== Mycobacterium tuberculosis Rv2971 (Aldo-keto reductase Rv2971) ==

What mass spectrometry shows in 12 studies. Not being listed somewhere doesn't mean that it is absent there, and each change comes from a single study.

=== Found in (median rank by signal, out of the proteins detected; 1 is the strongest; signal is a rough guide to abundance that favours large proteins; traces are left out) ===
- cultured cells; no. 200 of 2000 (11 studies, middle half 150 to 260)

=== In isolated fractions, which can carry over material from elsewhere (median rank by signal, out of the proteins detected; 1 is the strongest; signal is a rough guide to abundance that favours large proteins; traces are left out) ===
- cultured cells, culture medium; no. 130 of 760 (2 studies, 76 to 180)

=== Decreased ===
- acid stress pH 4.5 vs pH 6.5 — culture filtrate of Mycobacterium tuberculosis clinical isolate S169 cultures — 2.8-fold (n=3)